# Alanyl-Glutamic acid

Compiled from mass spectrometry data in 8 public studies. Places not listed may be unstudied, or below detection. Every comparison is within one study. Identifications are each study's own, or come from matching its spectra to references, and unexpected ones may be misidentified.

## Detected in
jejunum lumen (Homo sapiens)	1 study
A549 cells (Homo sapiens)	1 study
A549 cells (Homo sapiens with Rickettsia parkeri)	1 study
feces (Homo sapiens)	1 study
hippocampus (Mus musculus)	1 study
hypothalamus (Mus musculus)	1 study
medulla (Mus musculus)	1 study
midbrain (Mus musculus)	1 study
olfactory bulb (Mus musculus)	1 study
pons (Mus musculus)	1 study
thalamus (Mus musculus)	1 study
basal ganglia (Mus musculus)	1 study
cecal contents (Mus musculus)	1 study
cecal contents (Mus musculus with Eggerthella lenta)	1 study
large intestine contents (Mus musculus)	1 study
large intestine contents (Mus musculus with Eggerthella lenta)	1 study
small intestine contents (Mus musculus)	1 study
small intestine contents (Mus musculus with Eggerthella lenta)	1 study
cultured cells (Sinorhizobium meliloti)	1 study
cultured cells (Veillonella parvula)	1 study
small intestine lumen (microbial community with Homo sapiens)	1 study
stool (microbial community with Homo sapiens)	1 study
feces (microbial community with Homo sapiens)	1 study

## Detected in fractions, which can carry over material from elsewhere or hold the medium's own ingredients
cultured cells, culture medium (Veillonella parvula)	1 study

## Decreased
lactate plus nitrate vs lactate alone, in Veillonella parvula cells grown anaerobically in SK medium: 2.8x (n=3)
colorectal adenoma vs healthy controls, in human feces: 2.6x (n=30)